Homo sapiens CFH – Complement factor H (entries 1 to 243 of 486)

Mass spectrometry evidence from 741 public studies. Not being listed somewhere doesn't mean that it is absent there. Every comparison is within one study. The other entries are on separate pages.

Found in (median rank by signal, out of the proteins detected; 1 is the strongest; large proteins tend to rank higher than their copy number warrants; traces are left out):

pleura	#21 of 5500 (1 study)
lymph node perfusate	#18 of 1500 (1 study)
aortic valve	#41 of 3800 (1 study)
wound fluid	#20 of 750 (1 study)
synovial membrane	#66 of 7000 (1 study)
uterine fluid	#41 of 2400 (1 study)
mural thrombus	#43 of 1700 (1 study)
coronary artery	#33 of 880 (1 study)
bronchoalveolar lavage fluid	#48 of 1800 (5 studies, 9 to 2500)
gingival crevicular fluid	#35 of 880 (1 study)
mitral valve	#65 of 3000 (1 study)
drain fluid	#47 of 1500 (1 study)
bronchoalveolar lavage fluid (Homo sapiens with Severe acute respiratory syndrome coronavirus 2)	#37 of 720 (1 study)
lymph	#23 of 250 (1 study)
surgical drain fluid	#62 of 1700 (1 study)
carotid artery	#54 of 1200 (2 studies, 49 to 59)
cord blood plasma	#19 of 150 (1 study)
bile	#72 of 2000 (2 studies, 56 to 88)
cerebrospinal fluid (Homo sapiens with Streptococcus pneumoniae)	#21 of 160 (1 study)
pancreatic tumor	#150 of 8200 (2 studies, 140 to 160)
exhaled breath condensate	#28 of 270 (1 study)
ovarian carcinoma	#120 of 4400 (1 study)
sonicate fluid	#77 of 1900 (2 studies, 69 to 85)
vitreous humor	#43 of 560 (3 studies, 26 to 86)
follicular fluid	#48 of 590 (2 studies, 36 to 59)
cerebrospinal fluid	#54 of 680 (34 studies, middle half 29 to 67)
platelet-rich fibrin	#28 of 180 (1 study)
carotid atherosclerotic plaque	#120 of 3000 (2 studies, 110 to 120)
left atrial appendage	#110 of 2200 (1 study)
blood serum	#40 of 310 (38 studies, middle half 26 to 56)
exhaled breath condensate (Homo sapiens with Mycobacterium tuberculosis)	#36 of 240 (1 study)
right atrium	#170 of 5200 (2 studies, 130 to 220)
aqueous humor	#68 of 740 (6 studies, 45 to 150)
blood	#79 of 950 (3 studies, 52 to 540)
blood plasma	#46 of 320 (78 studies, middle half 35 to 56)
synovial fluid	#48 of 310 (3 studies, 33 to 72)
ocular surface	#110 of 1600 (1 study)
gingival crevicular fluid (Homo sapiens with microbial community)	#140 of 2500 (1 study)
nasal secretions	#120 of 1400 (1 study)
sural nerve	#94 of 920 (1 study)
femoral artery	#190 of 3600 (1 study)
meninges	#170 of 2800 (2 studies, 97 to 240)
left atrium	#230 of 5300 (1 study)
nucleus pulposus	#93 of 830 (1 study)
tear fluid and conjunctival cells	#110 of 1100 (1 study)
blood plasma (Homo sapiens with Severe acute respiratory syndrome coronavirus 2)	#56 of 290 (1 study)
amniotic fluid	#140 of 1700 (2 studies, 130 to 140)
infrarenal aorta	#160 of 2300 (1 study)
decidua	#150 of 1900 (1 study)
kidney tubulointerstitium	#280 of 6800 (1 study)
mammary gland	#100 of 950 (1 study)
paraganglioma	#200 of 3500 (1 study)
NP/inner annulus fibrosus	#110 of 990 (1 study)
dermal interstitial fluid	#130 of 1300 (1 study)
outer annulus fibrosus	#140 of 1500 (1 study)
dermis	#150 of 1800 (2 studies, 31 to 270)
thrombus	#150 of 1800 (2 studies, 150 to 160)
seroma fluid	#57 of 210 (1 study)
colon submucosa/wall	#220 of 3000 (1 study)
craniopharyngioma	#240 of 3600 (1 study)
glomerulus	#170 of 1800 (5 studies, 57 to 960)
liver metastasis	#340 of 7000 (1 study)
nasal mucosa	#200 of 2400 (2 studies, 180 to 220)
inner annulus fibrosus	#130 of 970 (1 study)
skin	#220 of 2400 (14 studies, middle half 140 to 300)
ovary	#210 of 2300 (1 study)
visceral adipose tissue	#220 of 2400 (2 studies, 200 to 230)
chorionic villi	#180 of 1500 (1 study)
tumor	#360 of 6200 (1 study)
abdominal aorta	#110 of 600 (1 study)
metastatic tumor	#210 of 2100 (1 study)
sputum	#150 of 960 (5 studies, 35 to 1200)
dental pulp	#140 of 870 (1 study)
muscle-tendon tissue	#270 of 3000 (1 study)
pancreatic neuroendocrine neoplasm	#420 of 7000 (1 study)
tear fluid	#230 of 2100 (8 studies, middle half 140 to 310)
colon mucosa	#330 of 3700 (4 studies, 280 to 350)
uterosacral ligament	#160 of 870 (1 study)
urinary bladder	#310 of 3100 (2 studies, 290 to 330)
chorionic villus	#150 of 680 (1 study)
head and neck squamous cell carcinoma tumor	#560 of 9200 (1 study)
subcutaneous adipose tissue	#370 of 3900 (3 studies, 250 to 620)
anus	#320 of 2600 (1 study)
articular cartilage middle zone	#68 of 110 (1 study)
ovarian tumor	#560 of 7300 (3 studies, 160 to 570)
adrenal gland	#520 of 6300 (3 studies, 440 to 600)
articular cartilage superficial zone	#73 of 120 (1 study)
metastatic pancreatic ductal adenocarcinoma tumor	#560 of 7000 (1 study)
lung tumor	#460 of 4700 (5 studies, 61 to 3400)
skull	#440 of 4200 (2 studies, 180 to 690)
tumor interstitial fluid	#250 of 1400 (2 studies, 110 to 390)
saliva (microbial community with Homo sapiens)	#250 of 1200 (2 studies, 160 to 330)
melanoma	#560 of 6100 (2 studies, 500 to 610)
breast	#310 of 1900 (4 studies, 140 to 610)
skull bone marrow	#480 of 4300 (1 study)
prostate	#370 of 2500 (5 studies, 160 to 4300)
right atrial appendage	#470 of 3900 (1 study)
cerebral thrombus	#170 of 530 (1 study)
UM-UC-3 cells	#430 of 3100 (1 study)
trigeminal ganglion	#370 of 2300 (1 study)
testis	#360 of 2000 (1 study)
kidney tubules	#570 of 5000 (1 study)
meningioma	#320 of 1600 (2 studies, 110 to 540)
thyroid	#360 of 1900 (3 studies, 330 to 440)
thyroid gland	#520 of 4100 (2 studies, 400 to 650)
Burkitt lymphoma tumor	#580 of 4900 (1 study)
arterial media	#220 of 670 (1 study)
glomeruli	#290 of 1200 (4 studies, 22 to 570)
embryo	#290 of 1200 (1 study)
kidney cortex	#580 of 4600 (2 studies, 500 to 650)
lymph node	#380 of 2000 (1 study)
midbrain organoids	#690 of 6300 (1 study)
upper respiratory tract swabs (Homo sapiens with Severe acute respiratory syndrome coronavirus 2)	#300 of 1200 (1 study)
thoracic aorta	#720 of 6800 (1 study)
colon	#580 of 4300 (8 studies, middle half 330 to 1000)
jaw bone	#120 of 190 (1 study)
peripheral nerve	#190 of 450 (1 study)
ileum	#540 of 3500 (1 study)
lung	#520 of 3200 (10 studies, middle half 190 to 640)
esophagus	#530 of 3400 (5 studies, 290 to 1500)
colorectal tumor	#590 of 4000 (5 studies, 280 to 2600)
appendix	#420 of 2000 (1 study)
seminal vesicle	#400 of 1800 (1 study)
articular cartilage	#250 of 630 (3 studies, 60 to 320)
saliva	#280 of 780 (10 studies, middle half 220 to 440)
pancreatic stroma	#460 of 2000 (1 study)
fibroblastic foci	#480 of 2000 (2 studies, 280 to 680)
liver spheroids	#830 of 5900 (1 study)
kidney	#600 of 3000 (8 studies, middle half 400 to 820)
heart	#730 of 4200 (3 studies, 690 to 1000)
oral squamous cell carcinoma	#760 of 4600 (1 study)
cancer cell lines	#970 of 7300 (1 study)
peritoneum	#200 of 320 (1 study)
adrenal medulla	#570 of 2400 (1 study)
olfactory mucosa	#670 of 3300 (1 study)
placenta	#520 of 2000 (2 studies, 510 to 540)
breast milk	#260 of 460 (1 study)
umbilical artery	#270 of 500 (1 study)
pelvis	#910 of 5400 (1 study)
liver	#870 of 4700 (19 studies, middle half 560 to 1300)
interventricular septum	#970 of 5400 (1 study)
breast lobules	#400 of 900 (1 study)
vestibular schwannoma	#310 of 530 (1 study)
breast tumor	#770 of 3200 (7 studies, 530 to 1600)
vertebra	#1000 of 5700 (1 study)
tonsil	#840 of 3600 (2 studies, 280 to 1400)
cervix	#300 of 460 (1 study)
oral squamous cell carcinoma tissue	#600 of 1700 (1 study)
left ventricle	#1000 of 5000 (5 studies, 430 to 1400)
platelets	#850 of 3300 (6 studies, 400 to 1600)
intestine	#690 of 2200 (1 study)
bile duct	#790 of 2800 (2 studies, 360 to 1200)
stratum corneum	#900 of 3500 (1 study)
epithelium overlying fibroblastic foci	#760 of 2500 (1 study)
urine	#420 of 730 (13 studies, middle half 170 to 600)
vertebral bone marrow	#440 of 760 (1 study)
maternal-fetal contact region	#560 of 1200 (1 study)
medulloblastoma	#1400 of 7700 (2 studies, 980 to 1800)
pelvis bone marrow	#1200 of 5500 (1 study)
dental plaque (microbial community with Homo sapiens)	#820 of 2500 (1 study)
cartilage chondrocytes	#920 of 3100 (1 study)
anterior lens capsule	#1200 of 5500 (1 study)
distal colon	#690 of 1600 (1 study)
proximal colon	#690 of 1600 (1 study)
macrophages	#1100 of 3900 (1 study)
articular chondrocytes	#1500 of 7200 (1 study)
pancreas	#1200 of 4500 (5 studies, 1100 to 3600)
honeycomb cyst airway	#1100 of 3500 (1 study)
amnion	#900 of 2100 (1 study)
frontal cortex	#1500 of 5500 (2 studies)
endometrium	#1300 of 4000 (1 study)
myocardium	#1100 of 2800 (1 study)
glioblastoma tumor	#1200 of 3100 (1 study)
dorsolateral prefrontal cortex	#1100 of 2800 (1 study)
medulloblastoma tumor	#1900 of 8300 (1 study)
left ventricle myocardium	#1100 of 2700 (3 studies, 450 to 1400)
terminal ileum	#840 of 1500 (1 study)
alveoli	#820 of 1400 (1 study)
high-grade glioma	#1500 of 4600 (1 study)
brain	#1700 of 5700 (2 studies, 1300 to 2000)
endometrial organoids	#720 of 1100 (1 study)
vertebra bone marrow	#1600 of 5400 (1 study)
blood platelets	#1000 of 1900 (3 studies, 650 to 1300)
ascending colon	#1100 of 2300 (1 study)
hepatocyte spheroids	#1300 of 3200 (3 studies, 940 to 2100)
naive T cells	#1700 of 5400 (1 study)
skeletal muscle	#1200 of 2400 (13 studies, middle half 720 to 1500)
white matter	#1700 of 5200 (2 studies, 1000 to 2400)
gastric tumor stroma	#960 of 1500 (1 study)
right ventricle myocardium	#1300 of 2600 (1 study)
heart left ventricle	#1400 of 3100 (5 studies, 360 to 1500)
feces (microbial community with Homo sapiens)	#1000 of 1600 (1 study)
exocrine pancreas parenchyma	#1300 of 2500 (1 study)
monocyte-derived macrophages	#1600 of 4000 (2 studies, 1400 to 1800)
skeletal muscle fibers	#1200 of 2300 (4 studies, 720 to 1400)
induced regulatory T cells	#1500 of 3500 (1 study)
mesenchymal stem cells	#2100 of 6300 (1 study)
hepatocytes	#1600 of 3500 (7 studies, 900 to 3000)
jejunal mucosa	#2200 of 6400 (1 study)
peripheral blood mononuclear cells	#2200 of 6500 (2 studies, 2000 to 2500)
iPSC-derived retinal pigment epithelium	#2400 of 7600 (1 study)
nasal epithelium ALI culture	#1900 of 4300 (1 study)
valve interstitial cells	#2600 of 7600 (1 study)
colorectal adenoma	#2400 of 6300 (2 studies, 2200 to 2500)
3D bone model	#1700 of 3300 (1 study)
activated CD4+ T cells	#1800 of 3400 (1 study)
nasal epithelium ALI culture (Homo sapiens with Severe acute respiratory syndrome coronavirus 2)	#2100 of 4300 (1 study)
brainstem	#2000 of 4000 (1 study)
KBM-7 cells	#2800 of 7500 (1 study)
cerebral cortex	#2500 of 5600 (3 studies, 1500 to 3000)
hCMEC/D3 cells	#1900 of 3200 (1 study)
soleus muscle	#2300 of 4700 (2 studies, 1400 to 3200)
occipital artery	#2200 of 4200 (1 study)
CA1 region of hippocampus	#2500 of 5300 (1 study)
blood neutrophils	#1900 of 3100 (3 studies, 210 to 2800)
1321N1 cells	#3700 of 11000 (1 study)
temporal artery	#2300 of 4200 (1 study)
primary hepatocytes	#2600 of 5400 (2 studies, 2300 to 3000)
pancreatic islets	#2600 of 5200 (2 studies, 590 to 4600)
motor cortex	#2000 of 3000 (1 study)
Caco-2 cells	#2400 of 4200 (1 study)
glioblastoma	#2900 of 6400 (3 studies, 490 to 5400)
placental villi	#2100 of 3200 (1 study)
hippocampus	#2500 of 4200 (3 studies, 2000 to 3000)
aortic endothelial cells	#3800 of 8600 (1 study)
aortic smooth muscle cells	#3000 of 5300 (1 study)
OV231 cells	#3500 of 7200 (1 study)
endothelial colony forming cells	#3800 of 8300 (1 study)
liver endothelial cells	#3900 of 8400 (1 study)
choroid plexus organoids	#3400 of 6300 (1 study)
placenta barrier model	#3600 of 7000 (1 study)
A2780 cells	#3700 of 7300 (3 studies, 1200 to 5200)
Huh7 cells (Homo sapiens with Severe acute respiratory syndrome coronavirus 2)	#3800 of 7600 (1 study)
A549 cells	#3700 of 7000 (4 studies, 2700 to 4400)
Huh7 cells (Homo sapiens with SARS coronavirus)	#3600 of 6500 (1 study)
K562 cells	#3900 of 7500 (6 studies, 3600 to 4500)
entorhinal cortex	#3100 of 4800 (1 study)
retinal pigment epithelium	#3800 of 7100 (1 study)
A549 cells (Homo sapiens with Simian adenovirus Y25 with Severe acute respiratory syndrome coronavirus 2)	#3700 of 6400 (1 study)
exocrine pancreas	#3800 of 6700 (1 study)
peripheral blood leukemia cells	#3500 of 5600 (2 studies, 3400 to 3600)
A549 cells (Homo sapiens with Influenza A virus)	#4400 of 8800 (2 studies, 4000 to 4800)
OV81.2 cells	#4000 of 7200 (1 study)